== CSNK1E non-specific serine/threonine protein kinase, Sus scrofa ==

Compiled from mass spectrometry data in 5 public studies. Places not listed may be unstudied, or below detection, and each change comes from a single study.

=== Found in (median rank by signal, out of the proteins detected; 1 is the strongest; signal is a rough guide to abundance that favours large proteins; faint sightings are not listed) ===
* caudate nucleus	no. 2700 of 5100 (1 study)
* granulosa cells	no. 2400 of 4300 (1 study)
* anterior pituitary cells	no. 3200 of 6400 (1 study)
* pancreatic ductal organoids	no. 3900 of 8300 (1 study)
* right ventricle	no. 3200 of 5000 (1 study)
* right atrium	no. 3400 of 5200 (1 study)